## UPF0225 protein PA14_50900 (PA14_50900), Pseudomonas aeruginosa

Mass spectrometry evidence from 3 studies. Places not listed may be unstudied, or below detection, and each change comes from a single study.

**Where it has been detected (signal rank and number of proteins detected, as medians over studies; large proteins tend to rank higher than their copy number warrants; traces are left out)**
* pellicle biofilm | no. 970 of 1800 (1 study)

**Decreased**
* Pseudomonas aeruginosa PA14 cells grown in metal-replete chemically defined medium; 10 µM calprotectin vs untreated: 1.8x (n=5)
* Pseudomonas aeruginosa UCBPP-PA14 cells in MOPS minimal medium; nutrient-replete growth vs 48 h nitrogen starvation: 3.2x (n=4)